## arb2a Cotranscriptional regulator ARB2A homolog, Danio rerio [Q7T297]

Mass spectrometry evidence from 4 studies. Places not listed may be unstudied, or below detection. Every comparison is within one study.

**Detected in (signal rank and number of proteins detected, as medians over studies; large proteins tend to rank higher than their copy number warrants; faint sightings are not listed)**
- liver — no. 1900 of 5200 (1 study)
- sperm — no. 2100 of 4700 (1 study)
- PAC2 cells — no. 3400 of 6400 (1 study)
- larval trunk — no. 3200 of 5700 (1 study)

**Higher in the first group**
- day 28 (late stationary phase) vs day 4 (early exponential phase) [zebrafish PAC2 embryonic cell line cultured cells]: 1.9× (n=3)